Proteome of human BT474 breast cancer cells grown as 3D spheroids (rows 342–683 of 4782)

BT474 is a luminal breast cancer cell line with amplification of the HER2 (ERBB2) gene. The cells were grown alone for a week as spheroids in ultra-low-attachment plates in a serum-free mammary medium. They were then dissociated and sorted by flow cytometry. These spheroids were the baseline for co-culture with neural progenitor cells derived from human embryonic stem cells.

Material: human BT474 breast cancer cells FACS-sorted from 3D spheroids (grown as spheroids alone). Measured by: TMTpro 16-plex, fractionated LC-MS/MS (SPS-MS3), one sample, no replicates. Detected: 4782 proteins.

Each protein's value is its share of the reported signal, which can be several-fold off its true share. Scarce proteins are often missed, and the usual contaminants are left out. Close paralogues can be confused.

NADH-ubiquinone oxidoreductase 75 kDa subunit, mitochondrial (NDUFS1): 650 ppm; Cell cycle and apoptosis regulator protein 2 (CCAR2): 650 ppm; RNA-binding protein 3 (RBM3): 650 ppm; Plastin-3 (PLS3): 640 ppm; GMP synthase [glutamine-hydrolyzing] (GMPS): 640 ppm; Small ribosomal subunit protein uS9 (RPS16): 640 ppm; Nucleosome assembly protein 1-like 1 (NAP1L1): 640 ppm; Proteasome subunit alpha type-7 (PSMA7): 640 ppm.
Histone-binding protein RBBP4 (RBBP4): 640 ppm; Trifunctional purine biosynthetic protein adenosine-3 (GART): 640 ppm; Phosphoglycerate mutase 1 (PGAM1): 640 ppm; Caprin-1 (CAPRIN1): 640 ppm; Glutathione S-transferase omega-1 (GSTO1): 640 ppm; Nucleophosmin (NPM1): 640 ppm; Ribosome-binding protein 1 (RRBP1): 630 ppm; Creatine kinase U-type, mitochondrial (CKMT1A): 630 ppm.
Eukaryotic translation initiation factor 2A (EIF2A): 630 ppm; V-type proton ATPase catalytic subunit A (ATP6V1A): 630 ppm; Serpin H1 (SERPINH1): 630 ppm; Large ribosomal subunit protein uL30 (RPL7): 630 ppm; Casein kinase II subunit alpha (CSNK2A1): 630 ppm; Hydroxyacyl-coenzyme A dehydrogenase, mitochondrial (HADH): 630 ppm; Phosphoserine aminotransferase (PSAT1): 620 ppm; 26S proteasome non-ATPase regulatory subunit 1 (PSMD1): 620 ppm.
Acetyl-coenzyme A synthetase 2-like, mitochondrial (ACSS1): 620 ppm; Early endosome antigen 1 (EEA1): 620 ppm; Small ribosomal subunit protein uS15 (RPS13): 620 ppm; LIM and SH3 domain protein 1 (LASP1): 620 ppm; Triosephosphate isomerase (TPI1): 610 ppm; SUMO-activating enzyme subunit 1 (SAE1): 610 ppm; Vesicle-fusing ATPase (NSF): 610 ppm; KH domain-containing, RNA-binding, signal transduction-associated protein 1 (KHDRBS1): 610 ppm.
Replication protein A 70 kDa DNA-binding subunit (RPA1): 610 ppm; AP-2 complex subunit beta (AP2B1): 610 ppm; Activator of 90 kDa heat shock protein ATPase homolog 1 (AHSA1): 610 ppm; Gamma-glutamylcyclotransferase (GGCT): 610 ppm; Eukaryotic translation initiation factor 5A-1 (EIF5A): 600 ppm; Cofilin-1 (CFL1): 600 ppm; Transferrin receptor protein 1 (TFRC): 600 ppm; Tyrosine-protein phosphatase non-receptor type 11 (PTPN11): 600 ppm.
Serine--tRNA ligase, cytoplasmic (SARS1): 600 ppm; U1 small nuclear ribonucleoprotein A (SNRPA): 600 ppm; Coatomer subunit gamma-1 (COPG1): 600 ppm; Golgin subfamily A member 2 (GOLGA2): 590 ppm; Lysine-specific histone demethylase 1A (KDM1A): 590 ppm; Glutamine--fructose-6-phosphate aminotransferase [isomerizing] 1 (GFPT1): 590 ppm; Chloride intracellular channel protein 4 (CLIC4): 590 ppm; Methylmalonate-semialdehyde/malonate-semialdehyde dehydrogenase [acylating], mitochondrial (ALDH6A1): 590 ppm.
UDP-glucose:glycoprotein glucosyltransferase 1 (UGGT1): 590 ppm; Inorganic pyrophosphatase (PPA1): 590 ppm; Poly(U)-binding-splicing factor PUF60 (PUF60): 590 ppm; Exportin-1 (XPO1): 590 ppm; DNA topoisomerase 2-beta (TOP2B): 580 ppm; Cytosolic purine 5'-nucleotidase (NT5C2): 580 ppm; DnaJ homolog subfamily B member 1 (DNAJB1): 580 ppm; Proteasome activator complex subunit 2 (PSME2): 580 ppm.
LIM domain and actin-binding protein 1 (LIMA1): 580 ppm; 2,4-dienoyl-CoA reductase [(3E)-enoyl-CoA-producing], mitochondrial (DECR1): 580 ppm; Delta(3,5)-Delta(2,4)-dienoyl-CoA isomerase, mitochondrial (ECH1): 580 ppm; High mobility group protein B1 (HMGB1): 580 ppm; Cleavage and polyadenylation specificity factor subunit 7 (CPSF7): 580 ppm; U5 small nuclear ribonucleoprotein 200 kDa helicase (SNRNP200): 580 ppm; Trifunctional enzyme subunit alpha, mitochondrial (HADHA): 580 ppm; N-acetylglucosamine-6-sulfatase (GNS): 580 ppm.
4-trimethylaminobutyraldehyde dehydrogenase (ALDH9A1): 570 ppm; Far upstream element-binding protein 2 (KHSRP): 570 ppm; Coatomer subunit beta (COPB1): 570 ppm; Stalled ribosome sensor GCN1 (GCN1): 570 ppm; Small ribosomal subunit protein RACK1 (RACK1): 570 ppm; Eukaryotic translation initiation factor 4 gamma 2 (EIF4G2): 570 ppm; Serine/arginine-rich splicing factor 3 (SRSF3): 570 ppm; Serine/arginine-rich splicing factor 10 (SRSF10): 570 ppm.
RNA-binding protein 25 (RBM25): 570 ppm; Flap endonuclease 1 (FEN1): 560 ppm; Signal transducer and activator of transcription 1-alpha/beta (STAT1): 560 ppm; Chloride intracellular channel protein 1 (CLIC1): 560 ppm; Actin-related protein 2/3 complex subunit 2 (ARPC2): 560 ppm; Protein phosphatase 1 regulatory subunit 7 (PPP1R7): 560 ppm; Dynactin subunit 1 (DCTN1): 560 ppm; GTP-binding nuclear protein Ran (RAN): 560 ppm.
Anterior gradient protein 2 homolog (AGR2): 560 ppm; Adenine phosphoribosyltransferase (APRT): 550 ppm; Acidic leucine-rich nuclear phosphoprotein 32 family member B (ANP32B): 550 ppm; Ras-related protein Rab-14 (RAB14): 550 ppm; Spermine synthase (SMS): 550 ppm; Proteasome activator complex subunit 3 (PSME3): 550 ppm; Sec1 family domain-containing protein 1 (SCFD1): 550 ppm; DNA replication licensing factor MCM7 (MCM7): 550 ppm.
Annexin A1 (ANXA1): 550 ppm; Pre-mRNA-processing factor 19 (PRPF19): 550 ppm; Heat shock protein beta-1 (HSPB1): 550 ppm; Importin subunit beta-1 (KPNB1): 550 ppm; Protein kinase C and casein kinase substrate in neurons protein 2 (PACSIN2): 540 ppm; Glutamine--tRNA ligase (QARS1): 540 ppm; Cysteine--tRNA ligase, cytoplasmic (CARS1): 540 ppm; Vacuolar protein sorting-associated protein 35 (VPS35): 540 ppm.
Pyruvate dehydrogenase E1 component subunit beta, mitochondrial (PDHB): 540 ppm; Acetyl-CoA carboxylase 1 (ACACA): 540 ppm; Pseudouridylate synthase 7 homolog (PUS7): 540 ppm; EH domain-containing protein 1 (EHD1): 540 ppm; Small ribosomal subunit protein eS19 (RPS19): 530 ppm; DnaJ homolog subfamily C member 7 (DNAJC7): 530 ppm; N-acetyl-D-glucosamine kinase (NAGK): 530 ppm; Nuclear RNA export factor 1 (NXF1): 530 ppm.
Protein diaphanous homolog 1 (DIAPH1): 530 ppm; Metastasis-associated protein MTA2 (MTA2): 530 ppm; Cleavage and polyadenylation specificity factor subunit 6 (CPSF6): 530 ppm; Myoferlin (MYOF): 530 ppm; Ubiquitin-fold modifier-conjugating enzyme 1 (UFC1): 530 ppm; UMP-CMP kinase (CMPK1): 520 ppm; DNA repair protein RAD50 (RAD50): 520 ppm; Host cell factor 1 (HCFC1): 520 ppm.
Protein phosphatase 1 regulatory subunit 12A (PPP1R12A): 520 ppm; N-acetylneuraminate-9-phosphate synthase (NANS): 520 ppm; Tropomyosin beta chain (TPM2): 520 ppm; CTP synthase 2 (CTPS2): 520 ppm; Clathrin interactor 1 (CLINT1): 520 ppm; DNA replication licensing factor MCM2 (MCM2): 510 ppm; 26S proteasome non-ATPase regulatory subunit 12 (PSMD12): 510 ppm; Large ribosomal subunit protein uL4 (RPL4): 510 ppm.
Protein transport protein Sec31A (SEC31A): 510 ppm; Microtubule-associated protein (MAP4): 510 ppm; Transcription elongation factor A protein 1 (TCEA1): 510 ppm; T-complex protein 1 subunit alpha (TCP1): 510 ppm; Thimet oligopeptidase (THOP1): 510 ppm; Chromobox protein homolog 3 (CBX3): 510 ppm; Sorting nexin-1 (SNX1): 500 ppm; RNA-binding protein 14 (RBM14): 500 ppm.
Nicotinamide phosphoribosyltransferase (NAMPT): 500 ppm; Protein disulfide-isomerase A6 (PDIA6): 500 ppm; DNA replication licensing factor MCM3 (MCM3): 500 ppm; DNA replication licensing factor MCM6 (MCM6): 500 ppm; Rho GTPase-activating protein 1 (ARHGAP1): 500 ppm; 26S proteasome regulatory subunit 7 (PSMC2): 500 ppm; Proteasome subunit beta type-1 (PSMB1): 500 ppm; Single-stranded DNA-binding protein, mitochondrial (SSBP1): 500 ppm.
Small nuclear ribonucleoprotein-associated proteins B and B' (SNRPB): 500 ppm; Nuclear pore complex protein Nup93 (NUP93): 490 ppm; SUMO-conjugating enzyme UBC9 (UBE2I): 490 ppm; Acetyl-CoA acetyltransferase, mitochondrial (ACAT1): 490 ppm; Multifunctional protein CAD (CAD): 490 ppm; Kinesin light chain 1 (KLC1): 490 ppm; Lipopolysaccharide-responsive and beige-like anchor protein (LRBA): 490 ppm; Secernin-1 (SCRN1): 490 ppm.
Moesin (MSN): 490 ppm; Eukaryotic translation initiation factor 6 (EIF6): 490 ppm; DNA replication licensing factor MCM5 (MCM5): 490 ppm; AP-1 complex subunit beta-1 (AP1B1): 490 ppm; Structural maintenance of chromosomes protein 1A (SMC1A): 490 ppm; Transgelin-2 (TAGLN2): 490 ppm; RNA-binding protein 4 (RBM4): 490 ppm; Spermidine synthase (SRM): 490 ppm.
Serine/threonine-protein phosphatase PP1-alpha catalytic subunit (PPP1CA): 490 ppm; 26S proteasome regulatory subunit 8 (PSMC5): 480 ppm; Prolyl endopeptidase (PREP): 480 ppm; Golgin subfamily A member 3 (GOLGA3): 480 ppm; Carboxymethylenebutenolidase homolog (CMBL): 480 ppm; Ras GTPase-activating protein-binding protein 1 (G3BP1): 480 ppm; Cyclin-dependent kinase 1 (CDK1): 480 ppm; Translationally-controlled tumor protein (TPT1): 480 ppm.
Proteasome subunit alpha type-2 (PSMA2): 470 ppm; Golgin subfamily A member 4 (GOLGA4): 470 ppm; Small ribosomal subunit protein uS4 (RPS9): 470 ppm; Spectrin beta chain, non-erythrocytic 2 (SPTBN2): 470 ppm; ADP-ribosylation factor 3 (ARF3): 470 ppm; Protein arginine N-methyltransferase 5 (PRMT5): 470 ppm; 3-hydroxyisobutyrate dehydrogenase, mitochondrial (HIBADH): 470 ppm; Small ribosomal subunit protein eS28 (RPS28): 470 ppm.
eIF5-mimic protein 2 (BZW1): 470 ppm; Serrate RNA effector molecule homolog (SRRT): 470 ppm; Nuclear transport factor 2 (NUTF2): 470 ppm; Protein arginine N-methyltransferase 1 (PRMT1): 470 ppm; Peroxiredoxin-4 (PRDX4): 470 ppm; E3 ubiquitin/ISG15 ligase TRIM25 (TRIM25): 470 ppm; Importin-7 (IPO7): 470 ppm; Lysosome membrane protein 2 (SCARB2): 460 ppm.
Cytosolic acyl coenzyme A thioester hydrolase (ACOT7): 460 ppm; Dynamin-1-like protein (DNM1L): 460 ppm; Protein phosphatase Slingshot homolog 3 (SSH3): 460 ppm; Transcription elongation factor SPT5 (SUPT5H): 460 ppm; Medium-chain specific acyl-CoA dehydrogenase, mitochondrial (ACADM): 460 ppm; Proliferating cell nuclear antigen (PCNA): 460 ppm; Large ribosomal subunit protein uL1 (RPL10A): 460 ppm; Amidophosphoribosyltransferase (PPAT): 460 ppm.
YLP motif-containing protein 1 (YLPM1): 460 ppm; Catenin delta-1 (CTNND1): 450 ppm; cAMP-dependent protein kinase type I-beta regulatory subunit (PRKAR1B): 450 ppm; Breast carcinoma-amplified sequence 1 (BCAS1): 450 ppm; Vacuolar protein sorting-associated protein 4B (VPS4B): 450 ppm; Heat shock protein 105 kDa (HSPH1): 450 ppm; Elongation factor 1-beta (EEF1B2): 450 ppm; Structural maintenance of chromosomes protein 3 (SMC3): 450 ppm.
Sorting nexin-3 (SNX3): 450 ppm; SWI/SNF-related matrix-associated actin-dependent regulator of chromatin subfamily A member 1 (SMARCA1): 450 ppm; Splicing factor 1 (SF1): 450 ppm; Glycogen phosphorylase, liver form (PYGL): 450 ppm; Serine/threonine-protein phosphatase 2A activator (PTPA): 450 ppm; S-adenosylmethionine synthase isoform type-2 (MAT2A): 450 ppm; Dihydrolipoyllysine-residue succinyltransferase component of 2-oxoglutarate dehydrogenase complex, mitochondrial (DLST): 450 ppm; Hexokinase-3 (HK3): 450 ppm.
Na(+)/H(+) exchange regulatory cofactor NHE-RF1 (NHERF1): 450 ppm; Ubiquitin-conjugating enzyme E2 Z (UBE2Z): 440 ppm; Farnesyl pyrophosphate synthase (FDPS): 440 ppm; DNA replication licensing factor MCM4 (MCM4): 440 ppm; Sorting nexin-6 (SNX6): 440 ppm; V-type proton ATPase subunit C 1 (ATP6V1C1): 440 ppm; Electron transfer flavoprotein subunit alpha, mitochondrial (ETFA): 440 ppm; Ubiquitin-like modifier-activating enzyme 6 (UBA6): 440 ppm.
Extended synaptotagmin-1 (ESYT1): 440 ppm; Coatomer subunit delta (ARCN1): 440 ppm; Heterogeneous nuclear ribonucleoprotein H2 (HNRNPH2): 440 ppm; NAD-dependent malic enzyme, mitochondrial (ME2): 440 ppm; Histone deacetylase 2 (HDAC2): 440 ppm; Apoptosis-inducing factor 1, mitochondrial (AIFM1): 440 ppm; Proteasome subunit alpha type-5 (PSMA5): 440 ppm; Biliverdin reductase A (BLVRA): 430 ppm.
Tight junction protein 2 (TJP2): 430 ppm; Proteasome subunit alpha type-1 (PSMA1): 430 ppm; GDP-L-fucose synthase (GFUS): 430 ppm; Large proline-rich protein BAG6 (BAG6): 430 ppm; Adenosylhomocysteinase (AHCY): 430 ppm; 26S proteasome regulatory subunit 4 (PSMC1): 430 ppm; Galectin-3 (LGALS3): 430 ppm; Cell division cycle 5-like protein (CDC5L): 430 ppm.
Platelet-activating factor acetylhydrolase IB subunit beta (PAFAH1B1): 430 ppm; Annexin A4 (ANXA4): 420 ppm; Adenylyl cyclase-associated protein 2 (CAP2): 420 ppm; Sorting nexin-2 (SNX2): 420 ppm; Transcription factor p65 (RELA): 420 ppm; Protein Niban 2 (NIBAN2): 420 ppm; Trifunctional enzyme subunit beta, mitochondrial (HADHB): 420 ppm; 14-3-3 protein sigma (SFN): 420 ppm.
Calpain-2 catalytic subunit (CAPN2): 420 ppm; Translin (TSN): 420 ppm; Nuclear pore complex protein Nup98-Nup96 (NUP98): 420 ppm; Long-chain-fatty-acid--CoA ligase 1 (ACSL1): 420 ppm; Eukaryotic peptide chain release factor subunit 1 (ETF1): 420 ppm; Y-box-binding protein 1 (YBX1): 420 ppm; Proteasome subunit alpha type-4 (PSMA4): 420 ppm; Adenylate kinase 2, mitochondrial (AK2): 420 ppm.
Phosphofurin acidic cluster sorting protein 1 (PACS1): 420 ppm; Histone-arginine methyltransferase CARM1 (CARM1): 420 ppm; Eukaryotic translation initiation factor 3 subunit I (EIF3I): 420 ppm; Heme-binding protein 1 (HEBP1): 420 ppm; Serine-threonine kinase receptor-associated protein (STRAP): 420 ppm; Proteasome subunit alpha type-6 (PSMA6): 420 ppm; Thyroid receptor-interacting protein 11 (TRIP11): 420 ppm; SWI/SNF-related matrix-associated actin-dependent regulator of chromatin subfamily A member 5 (SMARCA5): 420 ppm.
Elongation factor Tu, mitochondrial (TUFM): 420 ppm; Core histone macro-H2A.1 (MACROH2A1): 410 ppm; Transformer-2 protein homolog beta (TRA2B): 410 ppm; Copine-1 (CPNE1): 410 ppm; Insulin-degrading enzyme (IDE): 410 ppm; RuvB-like 1 (RUVBL1): 410 ppm; Cullin-3 (CUL3): 410 ppm; Sorting nexin-12 (SNX12): 410 ppm.
Large ribosomal subunit protein eL8 (RPL7A): 410 ppm; Small ribosomal subunit protein uS5 (RPS2): 410 ppm; Nesprin-2 (SYNE2): 410 ppm; Glucosamine 6-phosphate N-acetyltransferase (GNPNAT1): 410 ppm; Sodium/potassium-transporting ATPase subunit alpha-1 (ATP1A1): 410 ppm; Thioredoxin domain-containing protein 5 (TXNDC5): 410 ppm; Dihydropyrimidinase-related protein 2 (DPYSL2): 410 ppm; Melanoma-associated antigen D2 (MAGED2): 410 ppm.
Small ribosomal subunit protein eS1 (RPS3A): 400 ppm; RuvB-like 2 (RUVBL2): 400 ppm; Nucleolysin TIAR (TIAL1): 400 ppm; L-lactate dehydrogenase B chain (LDHB): 400 ppm; Ubiquitin carboxyl-terminal hydrolase 47 (USP47): 400 ppm; Succinate--CoA ligase [GDP-forming] subunit beta, mitochondrial (SUCLG2): 400 ppm; Ras-related protein Rab-1A (RAB1A): 400 ppm; Small ribosomal subunit protein eS4, X isoform (RPS4X): 400 ppm.
Importin-5 (IPO5): 400 ppm; Nucleoporin p54 (NUP54): 400 ppm; Malate dehydrogenase, cytoplasmic (MDH1): 400 ppm; Eukaryotic translation initiation factor 3 subunit E (EIF3E): 400 ppm; Tubulin beta-2A chain (TUBB2A): 400 ppm; Cold-inducible RNA-binding protein (CIRBP): 400 ppm; Stomatin-like protein 2, mitochondrial (STOML2): 400 ppm; Pinin (PNN): 400 ppm.
Far upstream element-binding protein 1 (FUBP1): 400 ppm; Profilin-2 (PFN2): 400 ppm; Pyruvate dehydrogenase E1 component subunit alpha, somatic form, mitochondrial (PDHA1): 400 ppm; Eukaryotic translation initiation factor 4B (EIF4B): 400 ppm; Eukaryotic translation initiation factor 3 subunit C (EIF3C): 390 ppm; GDP-mannose 4,6 dehydratase (GMDS): 390 ppm; Cytochrome c (CYCS): 390 ppm; La-related protein 7 (LARP7): 390 ppm.
Calumenin (CALU): 390 ppm; Hepatoma-derived growth factor-related protein 2 (HDGFL2): 390 ppm; NAD kinase 2, mitochondrial (NADK2): 390 ppm; Amino acid transporter heavy chain SLC3A2 (SLC3A2): 390 ppm; Septin-9 (SEPTIN9): 390 ppm; Septin-8 (SEPTIN8): 390 ppm; Cytoplasmic aconitate hydratase (ACO1): 390 ppm; Probable ATP-dependent RNA helicase DDX6 (DDX6): 390 ppm.
Serine/threonine-protein kinase PAK 2 (PAK2): 390 ppm; CAP-Gly domain-containing linker protein 1 (CLIP1): 380 ppm; Ran GTPase-activating protein 1 (RANGAP1): 380 ppm; Translin-associated protein X (TSNAX): 380 ppm; Ubiquitin carboxyl-terminal hydrolase 15 (USP15): 380 ppm; Y-box-binding protein 3 (YBX3): 380 ppm; Small nuclear ribonucleoprotein Sm D2 (SNRPD2): 380 ppm; Thiosulfate sulfurtransferase (TST): 380 ppm.
Acylamino-acid-releasing enzyme (APEH): 380 ppm; Eukaryotic translation initiation factor 2 subunit 2 (EIF2S2): 380 ppm; 182 kDa tankyrase-1-binding protein (TNKS1BP1): 380 ppm; Histone-binding protein RBBP7 (RBBP7): 380 ppm; Phosphomannomutase 2 (PMM2): 380 ppm; U4/U6 small nuclear ribonucleoprotein Prp31 (PRPF31): 380 ppm; Acetyl-coenzyme A synthetase, cytoplasmic (ACSS2): 380 ppm; Adenosylhomocysteinase 3 (AHCYL2): 380 ppm.
Ubiquitin-like domain-containing CTD phosphatase 1 (UBLCP1): 380 ppm; Eukaryotic translation initiation factor 3 subunit F (EIF3F): 380 ppm; Drebrin-like protein (DBNL): 380 ppm; Eukaryotic translation initiation factor 3 subunit J (EIF3J): 380 ppm; Proteasome subunit beta type-5 (PSMB5): 380 ppm; Small ribosomal subunit protein eS17 (RPS17): 380 ppm; eIF5-mimic protein 1 (BZW2): 380 ppm; Transportin-1 (TNPO1): 370 ppm.
Small nuclear ribonucleoprotein Sm D3 (SNRPD3): 370 ppm; Septin-7 (SEPTIN7): 370 ppm; Cleavage stimulation factor subunit 1 (CSTF1): 370 ppm; 26S proteasome non-ATPase regulatory subunit 13 (PSMD13): 370 ppm; Glutathione S-transferase kappa 1 (GSTK1): 370 ppm; Isocitrate dehydrogenase [NAD] subunit alpha, mitochondrial (IDH3A): 370 ppm; RNA cytosine C(5)-methyltransferase NSUN2 (NSUN2): 370 ppm; Nardilysin (NRDC): 370 ppm.
CCA tRNA nucleotidyltransferase 1, mitochondrial (TRNT1): 370 ppm; Mitochondrial import receptor subunit TOM34 (TOMM34): 370 ppm; Protein RCC2 (RCC2): 370 ppm; Zinc finger RNA-binding protein (ZFR): 370 ppm; RNA-binding protein FXR1 (FXR1): 370 ppm; Dystonin (DST): 370 ppm; Nuclear autoantigenic sperm protein (NASP): 370 ppm; Serine/threonine-protein phosphatase 2A 65 kDa regulatory subunit A alpha isoform (PPP2R1A): 360 ppm.
Small ribosomal subunit protein uS8 (RPS15A): 360 ppm; Serine/threonine-protein phosphatase 2B catalytic subunit beta isoform (PPP3CB): 360 ppm; Double-stranded RNA-specific adenosine deaminase (ADAR): 360 ppm; 26S proteasome regulatory subunit 10B (PSMC6): 360 ppm; Protein enabled homolog (ENAH): 360 ppm; Protein farnesyltransferase subunit beta (FNTB): 360 ppm.